## rbcL (Ribulose bisphosphate carboxylase large chain) in Vitis vinifera

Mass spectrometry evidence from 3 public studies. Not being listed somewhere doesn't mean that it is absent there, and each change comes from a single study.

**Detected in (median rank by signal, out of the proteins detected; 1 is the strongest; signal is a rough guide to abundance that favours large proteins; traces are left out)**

  leaf (Vitis vinifera with Grapevine red blotch virus)  #1 of 3000 (1 study)
  leaf  #1 of 2900 (1 study)
  young leaf  #1 of 2400 (1 study)
  young leaf (Vitis vinifera with Grapevine red blotch virus)  #1 of 2400 (1 study)
  leaf petiole (Vitis vinifera with Grapevine red blotch virus)  #8 of 4000 (1 study)
  berry mesocarp  #5 of 1400 (1 study)
  leaf petiole  #13 of 3900 (1 study)
  berry skin (Vitis vinifera with Vitis berlandieri with Vitis riparia)  #96 of 1000 (1 study)
  berry skin  #150 of 1000 (1 study)

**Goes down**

  veraison vs pre-veraison, in berry mesocarp of Niagara Rosada grapevine: 2.1-fold (n=3)
  post-veraison vs pre-veraison, in berry mesocarp of Niagara Rosada grapevine: 6.5-fold (n=3)
  post-veraison vs veraison, in berry mesocarp of Niagara Rosada grapevine: 2.9-fold (n=3)